== Uba1y (Ubiquitin-activating enzyme, Chr Y) in Rattus norvegicus ==

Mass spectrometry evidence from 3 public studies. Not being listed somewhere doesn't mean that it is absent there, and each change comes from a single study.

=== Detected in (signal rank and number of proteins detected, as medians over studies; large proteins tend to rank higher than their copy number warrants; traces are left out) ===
- C6 cells — #200 of 770 (1 study)
- PC12 cells — #520 of 3600 (1 study)
- Sertoli cells — #1600 of 4400 (1 study)

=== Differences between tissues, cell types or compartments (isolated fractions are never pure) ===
- C6 glioma cells vs astrocytes [Rattus norvegicus]: quantified only in C6 glioma (n=11)